# Uncharacterized protein C3orf38 homolog (Q66H33), Rattus norvegicus

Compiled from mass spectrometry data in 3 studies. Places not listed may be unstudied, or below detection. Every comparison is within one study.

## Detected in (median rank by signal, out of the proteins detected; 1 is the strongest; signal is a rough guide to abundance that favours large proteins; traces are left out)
testis; #3000 of 5600 (1 study)
spermatids; #2900 of 4200 (1 study)

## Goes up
membrane-enriched fraction of rat L6 myoblast cell line differentiated into myotubes; 1 day of differentiation vs undifferentiated myoblasts: 1.6× (n=3)
membrane-enriched fraction of rat L6 myoblast cell line differentiated into myotubes; 3 days of differentiation vs undifferentiated myoblasts: 2× (n=3)
membrane-enriched fraction of rat L6 myoblast cell line differentiated into myotubes; 7-day myotubes vs undifferentiated myoblasts: 1.9× (n=3)